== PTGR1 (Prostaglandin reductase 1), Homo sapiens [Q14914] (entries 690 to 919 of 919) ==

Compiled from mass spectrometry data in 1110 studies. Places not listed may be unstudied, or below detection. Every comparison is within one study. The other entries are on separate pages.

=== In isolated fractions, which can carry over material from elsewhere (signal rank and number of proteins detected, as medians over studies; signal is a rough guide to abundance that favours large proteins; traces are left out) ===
- 1411H cells, culture medium	no. 290 of 990 (1 study)
- cancer-associated fibroblasts, culture medium	no. 600 of 4100 (1 study)
- liver, RIPA-insoluble fraction	no. 370 of 1600 (1 study)
- engineered vascular tissue, ECM-enriched extract (guanidine)	no. 860 of 7800 (1 study)
- liver, microsomes	no. 600 of 3800 (1 study)
- retina, RIPA buffer extract	no. 660 of 4600 (1 study)
- bronchial epithelial cells, mucus	no. 630 of 4000 (1 study)
- adipocytes, culture medium	no. 400 of 1600 (1 study)
- pancreatic ductal adenocarcinoma cells, secretome	no. 570 of 3100 (1 study)
- IMR-90 cells, soluble fraction	no. 860 of 7100 (1 study)
- kidney organoids, cellular fraction	no. 660 of 4100 (1 study)
- LS1034 cells, culture medium	no. 780 of 5700 (1 study)
- HCT116 cells, culture medium	no. 510 of 2500 (1 study)
- virions (Human betaherpesvirus 5 with Homo sapiens)	no. 550 of 2800 (1 study)
- nasal epithelial cells, mucus	no. 680 of 4000 (1 study)
- myotubes, culture medium	no. 540 of 2500 (1 study)
- HT-1197 cells, amyloid fraction	no. 430 of 1500 (1 study)
- MDA-MB-231 cells, cytosol	no. 770 of 4200 (1 study)
- A549 cells, late endosomes (Homo sapiens with Influenza A virus)	no. 1000 of 7200 (1 study)
- trophectoderm stem cells, extracellular vesicles	no. 580 of 2300 (1 study)
- glioblastoma cells, culture medium	no. 600 of 2400 (1 study)
- PC-3 cells, extracellular vesicles	no. 750 of 3600 (1 study)
- dental pulp stem cells, culture medium	no. 620 of 2300 (1 study)
- HEK293F cells, cytosol	no. 720 of 2900 (1 study)
- pancreatic cancer cell lines, culture medium	no. 860 of 4100 (1 study)
- hippocampus, lysis buffer extract	no. 890 of 4300 (1 study)
- Expi293F cells, extracellular vesicles	no. 730 of 2900 (1 study)
- SW480 cells, culture medium	no. 980 of 5100 (1 study)
- HEK293F cells, cytoplasm	no. 1100 of 5700 (1 study)
- C-33 A cells, cytoplasm	no. 670 of 2300 (1 study)
- glomerulus, cellular fraction	no. 680 of 2300 (1 study)
- white matter, extracellular vesicles	no. 860 of 3500 (1 study)
- HUVEC, culture medium	no. 820 of 3100 (1 study)
- colorectal cancer cell lines, culture medium	no. 990 of 4100 (1 study)
- foreskin fibroblasts, cytoplasm	no. 1200 of 5900 (1 study)
- spinal cord, synaptoneurosomes	no. 1200 of 5500 (1 study)
- PANC-1 cells, culture medium	no. 850 of 2800 (1 study)
- HNSCC cell lines, culture medium	no. 880 of 3000 (1 study)
- amniotic fluid, extracellular vesicles	no. 1000 of 4100 (2 studies, 860 to 1200)
- LNCaP cells, extracellular vesicles	no. 1000 of 3800 (1 study)
- A549 cells, early endosomes (Homo sapiens with Influenza A virus)	no. 1500 of 7400 (1 study)
- naive pluripotent stem cells, chromatin	no. 1600 of 5600 (1 study)
- angular gyrus, sarkosyl-insoluble fraction	no. 1900 of 7500 (1 study)

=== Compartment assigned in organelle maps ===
- cytosol	U2OS cells, HFFF2 cells, SGBS preadipocytes, THP-1 cells, iPSC-CMs, CFBE41o- cells, A549 cells
- cytoplasm	MRC-5 cells, fibroblasts, HCT116 cells

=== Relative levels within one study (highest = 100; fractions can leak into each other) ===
- pleura cancer cell lines 100, thyroid cancer cells 71, kidney cancer cell lines 55, prostate cancer cell lines 51, down to biliary tract cancer cell lines 7
- BT-20 cells 100, MDA-MB-157 cells 52, T47D cells 52, SUM149PT cells 50, down to HCC1419 cells 24
- MDA-MB-231 cells 100, HCC1937 cells 52, BT-549 cells 51, HCC2157 cells 44, down to SUM185PE cells 28
- hepatocytes 100, liver sinusoidal endothelial cells 3, hepatic stellate cells 2, Kupffer cells 1
- foreskin fibroblasts 100, embryoid bodies 71, induced pluripotent stem cells 33
- HT-29 cells 100, RKO cells 78, induced pluripotent stem cells 51
- foreskin fibroblasts 100, embryoid bodies 63, embryonic stem cells 38
- foreskin fibroblasts 100, embryoid bodies 29, embryonic stem cells 21
- A-498 cells 100, ECRF24 cells 6, ACHN cells 6, Caki-1 cells 6, down to Caki-2 cells 4
- BT-20 cells 100, T47D cells 58, HCC1937 cells 44, MCF7 cells 10, down to MDA-MB-415 cells 4
- G-361 cells 100, RPMI-7951 cells 48, SH-4 cells 31, SK-MEL-3 cells 30, down to A375 cells 20
- TMD5 cells 100, COG-LL-394h cells 57, COG-LL-355h cells 54, SUP-B15 cells 44, down to CCRF-CEM cells 4
- SU.86.86 cells 100, TT cells 55, KYSE-270 cells 38
- NUGC cells 100, HFE cells 69, MKN cells 28
- fractions of trophectoderm stem cells: extracellular vesicles 100, whole 94, nanovesicles 15
- adipocytes 100, white adipose tissue 59, stromal vascular fraction 30
- RPE1 cells 100, U2OS cells 54, HCT116 cells 49, HEK293T cells 4
- HuH-1 cells 100, HuH-6 cells 40, SNU-387 cells 21, Huh7 cells 7, down to HLF cells 1
- NCI-H2030 cells 100, NCI-H1975 cells 88, A431 cells 36, LPS141 cells 22, down to Jurkat cells 5
- cancer-associated fibroblasts culture medium 100, lung cancer cell lines culture medium 82, pancreatic cancer cell lines culture medium 65, colorectal cancer cell lines culture medium 55
- HPAC cells 100, MIA PaCa-2 cells 50, Panc 10.05 cells 27, PANC-1 cells 24, down to SW1990 cells 17
- A549 cells 100, GAMG cells 75, RKO cells 59, LNCaP cells 47, down to K562 cells 1
- HuH-1 cells 100, Huh-6 cells 40, SNU-387 cells 20, Huh7 cells 7, down to HLF cells 1
- NCI-H1437 cells culture medium 100, NCI-H23 cells culture medium 25, NCI-H1975 cells culture medium 16
- GIN8 cells membranes 100, GIN28 cells membranes 68, astrocytes membranes 50, GIN31 cells membranes 38
- SK-OV-3 cells 100, NIH:OVCAR-3 cells 90, IGROV1 cells 77, A2780 cells 58, down to JHOC-5 cells 12
- fractions of neural stem cells: cytosol 100, whole 76, nucleus 28
- NOMO-1 cells 100, K562 cells 31
- MDA-MB-231 cells 100, BT-549 cells 73, MCF10A cells 41
- terminal ileum 100, proximal colon 8

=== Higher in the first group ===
- riboflavin-deficient vs 1 µM riboflavin medium, 144 h — human A375 melanoma cells — 1.5-fold (n=5)
- RTCB knockout vs non-targeting control, both pre-treated with interferon alpha — human A549 lung adenocarcinoma cells pre-treated with interferon alpha — 1.8-fold (n=4)
- SARS-CoV-2 infection (24 h) vs mock — human A549-ACE2 cells — 1.7-fold (n=4)
- doxycycline-induced EWSR1-FLI1 knockdown vs untreated — human A673 Ewing sarcoma cells with doxycycline-inducible EWSR1-FLI1 shRNA — 1.9-fold (n=3)
- EBV infection (4 days) vs uninfected — primary B cells isolated from human peripheral blood and cultured — 2.3-fold (n=3)
- EBV infection (7 days) vs uninfected — primary B cells isolated from human peripheral blood and cultured — 3.9-fold (n=3)
- EBV infection (14 days) vs uninfected — primary B cells isolated from human peripheral blood and cultured — 7.7-fold (n=3)
- EBV infection (28 days) vs uninfected — primary B cells isolated from human peripheral blood and cultured — 9.6-fold (n=3)
- prototypic OROV BeAn infection vs mock — brain organoids derived from human induced pluripotent stem cells — 1.6-fold (n=3)
- BT-549 triple-negative breast cancer cells vs non-tumorigenic MCF-10A cells — human BT-549 breast cancer cells vs human MCF-10A breast epithelial cells — 1.7-fold (n=9)
- SARS-CoV-2 infection (24 h) vs mock — human Calu-3 cells — 1.6-fold (n=3)
- day 25 vs day 0 of differentiation — human cerebral organoids derived from stem cells — 1.6-fold (n=4)
- day 43 vs day 0 of differentiation — human cerebral organoids derived from stem cells — 1.8-fold (n=4)
- day 70 vs day 0 of differentiation — human cerebral organoids derived from stem cells — 1.5-fold (n=4)
- day 120 vs day 0 of differentiation — human cerebral organoids derived from stem cells — 1.3-fold (n=4)
- differentiated cells vs stem cells — differentiated epithelial cells of human colon organoids grown in vitro vs stem cells of human colon organoids grown in vitro — 1.5-fold (n=3)
- covalent PIN1 inhibitor CL41 vs DMSO — cultured human cells — 1.4-fold (n=2)
- covalent PIN1 inhibitor CL71 vs DMSO — cultured human cells — 1.4-fold (n=2)
- rosiglitazone vs solvent control — adipocytes differentiated in culture from stromal vascular fraction cells of human subcutaneous adipose tissue — 1.6-fold (n=7)
- embryoid bodies vs iPSCs — embryoid bodies differentiated from human hi12 iPSCs vs human hi12 induced pluripotent stem cells — 2.1-fold (n=3)
- embryoid body differentiation vs undifferentiated stem cells — embryoid bodies differentiated from human H9 embryonic stem cells vs human H9 embryonic stem cells — 1.6-fold (n=3)
- embryoid body differentiation vs undifferentiated stem cells — embryoid bodies differentiated from human HS980 embryonic stem cells vs human HS980 embryonic stem cells — 1.3-fold (n=3)
- cerebral amyloid angiopathy vs non-demented controls (Braak 0-3) — frontal cortex tissue homogenates from human donors — 1.6-fold (n=5)
- YRDC knockdown vs control knockdown, both in high threonine medium — human GSC456 glioblastoma stem cells — 1.3-fold (n=4)
- gefitinib-resistant HCC827/GR vs parental HCC827 — human HCC827 lung adenocarcinoma cells — 1.7-fold (n=3)
- hypoxia (1% O2, 1 week) vs normoxia (21% O2) — human HEK293 wild-type cells — 1.7-fold (n=3)
- 14 days on 2D polystyrene vs day 0 — CD34-positive hematopoietic stem cells from mobilized peripheral blood of healthy donors, expanded in vitro — 1.8-fold (n=4)
- HNF4A SUMO consensus motif mutant (K365R, D367A) vs wild type, at day 9 — hepatic progenitor cells (day 9 of differentiation) derived from human embryonic stem cells — 1.5-fold (n=4)
- venetoclax-azacitidine resistant subline vs parental — human HL-60 acute myeloid leukemia cells — quantified only in resistant (n=4)
- sodium butyrate (0.5 mM, 5 days) vs undifferentiated — human HL-60 clone 15 cells — 2.2-fold (n=4)
- sodium butyrate plus IL-5 (5 days) vs undifferentiated — human HL-60 clone 15 cells — 1.8-fold (n=4)
- Inflachromene (5 days) vs untreated — proliferative early-passage human IMR90 lung fibroblasts — 4-fold (n=3)
- serum starvation (0.01% FBS, 1 day) vs complete medium — proliferative early-passage human IMR90 lung fibroblasts — 2-fold (n=3)
- induced hepatocytes vs iPSCs, both control — induced hepatocytes differentiated from human iPSCs in culture vs human induced pluripotent stem cells — 10-fold (n=5)
- day 1 vs day 0 of neuronal differentiation — H9 human embryonic stem cells differentiating into induced neurons by NGN2 induction — 1.7-fold (n=2)
- day 2 vs day 0 of neuronal differentiation — H9 human embryonic stem cells differentiating into induced neurons by NGN2 induction — 1.8-fold (n=2)
- day 4 vs day 0 of neuronal differentiation — H9 human embryonic stem cells differentiating into induced neurons by NGN2 induction — 1.9-fold (n=2)
- day 6 vs day 0 of neuronal differentiation — H9 human embryonic stem cells differentiating into induced neurons by NGN2 induction — 2.4-fold (n=2); this study has 3 more such comparisons
- day 7 of neuronal induction vs undifferentiated iPSCs — human iPSC-derived cells carrying doxycycline-inducible NGN2, cultured feeder-free — 1.7-fold (n=3)
- day 17 of differentiation vs day 0 — human induced pluripotent stem cells differentiated into keratinocytes in culture — 2-fold (n=5)
- day 3 of neuronal differentiation vs undifferentiated iPSCs — human KOLF2.1J iPSCs differentiated into neurons in culture — 1.9-fold (n=5)
- day 10 of neuronal differentiation vs undifferentiated iPSCs — human KOLF2.1J iPSCs differentiated into neurons in culture — 1.7-fold (n=5)
- day 14 of neuronal differentiation vs undifferentiated iPSCs — human KOLF2.1J iPSCs differentiated into neurons in culture — 1.9-fold (n=5)
- day 21 of neuronal differentiation vs undifferentiated iPSCs — human KOLF2.1J iPSCs differentiated into neurons in culture — 1.7-fold (n=5)
- day 4 of differentiation vs day 0 iPSCs — human Ff-I01 iPSCs differentiated into hepatocyte-like cells in 2D culture — 5.1-fold (n=2)
- day 7 of differentiation vs day 0 iPSCs — human Ff-I01 iPSCs differentiated into hepatocyte-like cells in 2D culture — 1.7-fold (n=3)
- day 9 of differentiation vs day 0 iPSCs — human Ff-I01 iPSCs differentiated into hepatocyte-like cells in 2D culture — 2.1-fold (n=3)
- day 11 of differentiation vs day 0 iPSCs — human Ff-I01 iPSCs differentiated into hepatocyte-like cells in 2D culture — 1.8-fold (n=3); this study has 2 more such comparisons
- basal-out suspension culture vs Matrigel culture, both in differentiation medium for 6 days — human jejunal enteroids derived from adult stem cells — 2.2-fold (n=4)
- apical-out suspension culture vs Matrigel culture, both in differentiation medium for 6 days — human jejunal enteroids derived from adult stem cells — 6.7-fold (n=4)
- hepatocellular carcinoma vs intrahepatic cholangiocarcinoma on normal liver — fresh-frozen tumour tissue from patients with liver or bile duct cancers — 2.6-fold (n=6)
- bicalutamide-resistant vs parental — human LNCaP prostate cancer cells grown in 2D culture — 2.7-fold (n=3)
- apalutamide-resistant vs parental — human LNCaP prostate cancer cells grown as 3D organoids in matrix — 1.9-fold (n=4)
- TGF-β1 (10 days) vs untreated — human MCF10A cells — 1.4-fold (n=2)
- MDA-MB-231 triple-negative breast cancer cells vs non-tumorigenic MCF-10A cells — human MDA-MB-231 breast cancer cells vs human MCF-10A breast epithelial cells — 2.5-fold (n=9)
- radioresistant vs parental (radiosensitive) — human MDA-MB-231 triple-negative breast cancer cells — 1.8-fold (n=3)
- doxycycline-induced EWSR1-FLI1 knockdown vs untreated — human MHH-ES-1 Ewing sarcoma cells with doxycycline-inducible EWSR1-FLI1 shRNA — 2.3-fold (n=3)
- DOT1L inhibitor plus EZH2 inhibitor vs DMSO — human OCI-Ly18 diffuse large B cell lymphoma cells — 2.7-fold (n=4)
- RMC-7977 (168 h) vs DMSO — human PANC-1 pancreatic cancer cells — 1.6-fold (n=3)
- 5 uM brequinar (7 days) vs DMSO — human PaTu-8902 pancreatic cancer cells — 1.7-fold (n=3)
- castration-resistant VCaP-CR vs hormone-naive VCaP tumours — orthotopic tumours from human VCaP prostate cancer cells grown in the prostate of male nude mice — 3.5-fold (n=3)
- day 8 vs day 0 of neuronal induction, 2D culture — human ReNcell neural stem cells differentiated into neurons — 1.8-fold (n=2)
- day 18 vs day 0 of neuronal induction, 2D culture — human ReNcell neural stem cells differentiated into neurons — 1.7-fold (n=2)
- enlarged cells vs contact-inhibited cells, both in palbociclib for 6 days — human RPE1 cells arrested in G1 with palbociclib — 1.3-fold (n=3)
- heterozygous USP7 knockout vs wild type, undifferentiated — human SH-SY5Y neuroblastoma cells — 1.9-fold (n=3)
- heterozygous USP7 knockout vs wild type, differentiated — human SH-SY5Y neuroblastoma cells — 1.9-fold (n=3)
- retinoic acid in 10% FBS for 6 days vs undifferentiated — human SH-SY5Y neuroblastoma cells — 1.8-fold (n=3)
- retinoic acid then retinoic acid plus TPA in 10% FBS for 6 days vs undifferentiated — human SH-SY5Y neuroblastoma cells — 2.7-fold (n=3)
- retinoic acid in 3% FBS for 6 days vs undifferentiated — human SH-SY5Y neuroblastoma cells — 1.7-fold (n=3)
- retinoic acid then retinoic acid plus TPA in 3% FBS for 6 days vs undifferentiated — human SH-SY5Y neuroblastoma cells — 2.5-fold (n=3)
- differentiation for 10 days vs undifferentiated, wild type — human SH-SY5Y neuroblastoma cells — 1.7-fold (n=3)
- 4 days vs 0 min of differentiation — human pluripotent stem cells differentiating into cerebral organoids — 1.6-fold (n=4)
- 8 days vs 0 min of differentiation — human pluripotent stem cells differentiating into cerebral organoids — 1.9-fold (n=4)
- acidic pH 6.4 vs pH 7.4, both in hypoxia — human SW1222 colorectal cancer cells — 1.7-fold (n=3)
- semantic dementia vs non-demented controls — laser-microdissected grey matter of temporal cortex from human post-mortem brain — 1.6-fold (n=22)
- early-onset Alzheimer's disease vs age-matched cognitively unimpaired younger controls — post-mortem middle temporal lobe grey matter from human donors — 2.5-fold (n=11)
- late-onset Alzheimer's disease vs age-matched cognitively unimpaired older controls — post-mortem middle temporal lobe grey matter from human donors — 1.5-fold (n=31)
- 1 mM glyoxal (48 h) vs untreated — primary human umbilical vein endothelial cells (HUVEC) — 2-fold (n=4)

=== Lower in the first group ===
- term vs second trimester gestation — extracellular vesicles isolated from human amniotic fluid — 1.5-fold (n=6)
- Crohn's disease affected area vs control — ascending colon biopsies from pediatric patients — 1.8-fold (n=32)
- ulcerative colitis affected area vs control — ascending colon biopsies from pediatric patients — 3.2-fold (n=30)
- colorectal cancer tumor vs adjacent normal tissue — colon tissue from colorectal cancer patients — 1.7-fold (n=45)
- leader vs follower subpopulation — conditioned medium of human H1299 leader subpopulation cells vs conditioned medium of human H1299 follower subpopulation cells — 3.1-fold (n=4)
- active eosinophilic esophagitis vs controls without active disease — esophageal biopsies from people — 1.9-fold (n=15)
- HCMV infection (72 h) vs mock, in wild-type cells — human HFF-1 foreskin fibroblasts — 1.7-fold (n=4)
- MG132 (from 2 h after infection) vs no MG132, in vaccinia virus infection at 12 h — human HFFF-TERT fibroblasts — 1.3-fold (n=3)
- MERS-CoV infection (24 h) vs mock — human Huh7 hepatoma cells — 1.4-fold (n=3)
- ulcer edge vs paired non-involved tissue — ileal biopsies from patients with Crohn's disease — 2.1-fold (n=8)
- FAM134A/B/C, TEX264 and CCPG1 quintuple knockout vs wild type — day-12 induced neurons derived from human H9 embryonic stem cells — 1.3-fold (n=3)
- iPSC 201B7 vs parental dermal fibroblasts — human induced pluripotent stem cells 201B7 vs human dermal fibroblasts HDF1388 in culture — 2.1-fold (n=3)
- Crohn's disease vs healthy control — intestinal biopsies (ileum or colon) from newly diagnosed, treatment-naive patients and healthy controls — 1.7-fold (n=67)
- chronic BRAF-inhibitor resistant vs parental, both DMSO-treated — human K029A melanoma cells — 4.5-fold (n=3)
- chromophobe renal cell carcinoma tumour vs adjacent healthy kidney tissue — adjacent non-tumour kidney tissue from patients with chromophobe renal cell carcinoma — 2.8-fold (n=10)
- polyomavirus BK nephropathy vs stable graft function control — formalin-fixed paraffin-embedded kidney transplant biopsies from patients — 3.1-fold (n=5, technical repeats)
- diabetic kidney disease vs non-diseased kidney — formalin-fixed paraffin-embedded kidney explant tissue from humans — 1.5-fold (n=5)
- TGF-β1 (72 h) vs untreated — culture medium of human kidney PDGFRβ+ mesenchymal cells — 1.3-fold (n=3)
- differentiation day 4 (96 h) vs proliferating myoblasts (day -1) — immortalized human KM155C25 skeletal muscle satellite cells — 1.3-fold (n=3)
- hepatocellular carcinoma tumor vs adjacent non-tumor tissue — liver tissue from patients with hepatocellular carcinoma — 3.9-fold (n=124)
- hepatocellular carcinoma tumor vs matched adjacent non-tumor tissue — liver tissue of hepatocellular carcinoma patients — 2-fold (n=8)
- lymphocyte-rich hepatocellular carcinoma vs adjacent normal tissue — formalin-fixed paraffin-embedded liver tissue from patients with hepatocellular carcinoma — 2.7-fold (n=13)
- hepatocellular carcinoma tumor vs adjacent non-tumorous liver — immune cell-depleted cell pellets (tumor, hepatocyte and stromal cells) from liver tissue of patients with hepatocellular carcinoma — 1.9-fold (n=29)
- severe alcohol-related hepatitis vs healthy liver — RIPA-soluble protein fraction of human liver tissue — 2-fold (n=11)
- severe alcohol-related hepatitis vs alcohol-related cirrhosis — RIPA-soluble protein fraction of human liver tissue — 1.5-fold (n=12)
- large cell neuroendocrine carcinoma vs adenocarcinoma — early-stage non-small cell lung cancer tumours — 1.6-fold (n=10)
- long-term estrogen-deprived (LTED) vs parental, both serum-starved and unstimulated — human MCF7 breast cancer cells — 1.6-fold (n=3)
- tamoxifen-resistant (TAMR) vs parental, both serum-starved and unstimulated — human MCF7 breast cancer cells — 3.1-fold (n=3)
- tamoxifen-resistant (TAMR) cells with 4-hydroxytamoxifen vs parental cells in normal medium — human MCF7 breast cancer cells — 2.9-fold (n=3)
- PC3 prostate cancer cells vs benign RWPE-1 cells, both in MEM — human PC3 prostate cancer cells vs human RWPE-1 benign prostate epithelial cells — 2.9-fold (n=3)
- VZV infection (22 h) vs uninfected — human SK-N-BE2 neuroblastoma cells — 1.9-fold (n=4)
- VZV infection (30 h) vs uninfected — human SK-N-BE2 neuroblastoma cells — 1.5-fold (n=4)
- periprosthetic joint infection vs non-infectious arthroplasty failure — sonicate fluid from arthroplasty components removed at revision surgery from people — 1.8-fold (n=24)
- SW620 vs SW480 cells — human SW620 colorectal adenocarcinoma cells vs human SW480 colorectal adenocarcinoma cells — 2-fold (n=3)

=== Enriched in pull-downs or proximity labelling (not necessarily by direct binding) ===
- BRD9-TurboID vs mCherry-TurboID control — streptavidin pull-downs of biotinylated proteins from human A549 cells expressing BRD9-TurboID vs streptavidin pull-downs of biotinylated proteins from human A549 cells expressing mCherry-TurboID — 3.4-fold (n=3)
- PRICKLE2 miniTurboID vs miniTurboID alone — streptavidin pull-downs of biotinylated proteins from human HEK293 T-REx cells expressing miniTurboID-V5 — 3.8-fold (n=5)
- pac-17-HDHA probe with UV vs without UV — primary human M2 macrophages differentiated from monocytes with M-CSF, probe pull-downs — 8.1-fold (n=3)
- PP-2 probe (5 µM) vs null probe (20 µM) — biotin-azide Neutravidin pull-downs of photo-crosslinked probe-labelled proteins from human SJSA-1 cells — quantified only in PP-2 probe (n=4)
- probe PP-2 vs parent compound without probe — biotin-neutravidin enrichments of photo-crosslinked, clicked proteins from human SJSA-1 osteosarcoma cells — quantified only in probe (n=4)

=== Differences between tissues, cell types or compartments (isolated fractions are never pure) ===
- embryonal carcinoma cells vs foreskin fibroblasts — Homo sapiens — 1.7-fold lower (n=3)
- late vs early endosomes, infected without amphotericin B — Homo sapiens A549 cells — 1.7-fold higher (n=3)
- primary adipocytes vs stromal vascular fraction — Homo sapiens — 2.9-fold higher (n=7)
- density fraction 4 (endo-lysosomal-enriched EVs) vs fraction 1 (plasma membrane-enriched EVs) — extracellular vesicles isolated by density gradient from postmortem brain tissue of individuals with Alzheimer's disease — 2-fold lower (n=8)
- density fraction 7 (mitochondria-enriched EVs) vs fraction 4 (endo-lysosomal-enriched EVs) — extracellular vesicles isolated by density gradient from postmortem brain tissue of individuals with Alzheimer's disease — 1.6-fold lower (n=8)
- density fraction 8 vs fraction 1 — extracellular vesicles isolated by density gradient from postmortem brain tissue of individuals with Alzheimer's disease — 4.8-fold lower (n=5)
- milk fat globule membrane fraction vs intact milk fat globules — washed milk fat globules from human breast milk — 2.3-fold lower (n=12)
- CAF secretome vs colorectal cancer cell secretome — Homo sapiens culture medium — 1.5-fold higher (n=9)
- isolated cerebral vessels vs bulk cortical tissue — cortical brain tissue of healthy adult humans — 2.8-fold lower (n=4)
- fibroblasts vs iPSCs — Homo sapiens — 3-fold higher (n=3)
- foreskin fibroblasts vs H9 embryonic stem cells — Homo sapiens — 2.6-fold higher (n=3)
- foreskin fibroblasts vs HS980 embryonic stem cells — Homo sapiens — 4.7-fold higher (n=3)
- nuclear vs cytoplasmic fraction, mock-infected — Homo sapiens foreskin fibroblasts — 8.8-fold lower (n=3)
- immortalized HCMEC/D3 cells vs primary HBMVEC — Homo sapiens — 1.6-fold lower (n=3)
- HCT116 vs HCT15 cells, both with BSA vehicle — Homo sapiens — 1.7-fold higher (n=6)
- hepatic stellate cells vs hepatocytes — Homo sapiens — 31-fold lower (n=3)
- HT-29 cells vs iPSCs — Homo sapiens — 1.9-fold higher (n=3)
- Huh-7 Lunet hepatoma cells vs HEK293 cells — Homo sapiens — quantified only in Huh-7 Lunet (n=4)
- HUVECs vs iPSCs — Homo sapiens — 2.5-fold higher (n=3)
- hiPS cells vs HEK293 cells, both carrying inducible KRAB-dCas9 — Homo sapiens — 1.9-fold higher (n=3)
- neurites vs somata, wild-type ZNF804A — Homo sapiens iPSC-derived cortical neurons — 3-fold higher (n=5)
- KURAMOCHI vs OVSAHO cells — Homo sapiens — 2.5-fold lower (n=6)
- KURAMOCHI vs NIHOVCAR3 cells — Homo sapiens — 7.2-fold lower (n=6)
- KURAMOCHI vs CAOV3 cells — Homo sapiens — 3.6-fold lower (n=6)
- CD44-negative GLAST-negative oligodendrocyte-like cells vs CD44-positive GLAST-positive astrocyte-like cells — sorted cells of the IDH1-mutant astrocytoma-derived line LGG275 after growth factor withdrawal — 2-fold lower (n=3)
- liver sinusoidal endothelial cells vs hepatocytes — Homo sapiens — 28-fold lower (n=3)
- MCF-7 vs HEK293 cells — Homo sapiens — 5.8-fold higher (n=3)
- nucleus vs whole cell input — human neural stem cells — 2.6-fold lower (n=4)
- nucleus vs cytosol — human neural stem cells — 3.6-fold lower (n=4)
- hSYN1::dTomato+ neurons vs SOX2::EGFP+ progenitors at day 40 — Homo sapiens — 1.4-fold lower (n=3)
- hSYN1::dTomato+ neurons vs SOX2::EGFP+ progenitors at day 90 — Homo sapiens — 1.3-fold lower (n=3)
- ductal organoids vs exocrine tissue — Homo sapiens — 2.5-fold higher (n=2)
- RKO cells vs iPSCs — Homo sapiens — 1.5-fold higher (n=3)
- tumor cell compartment vs stroma compartment, primary tumor — Homo sapiens — 2.5-fold higher (n=12)
- extruded nanovesicles vs whole cell lysate — Homo sapiens trophectoderm stem cells — 7-fold lower (n=5)
- whole adipose tissue vs stromal vascular fraction — Homo sapiens — 1.9-fold higher (n=7)

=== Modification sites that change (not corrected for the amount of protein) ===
- K204 acetylation (Q14914): HDAC3 knockout with catalytically inactive HDAC3 vs wild type — human HAP1 cells — 1.7-fold higher (n=3)
- T202 phosphorylation (Q14914): 10% serum (10 min) vs untreated — human DLD-1 cells — 22-fold higher (n=4)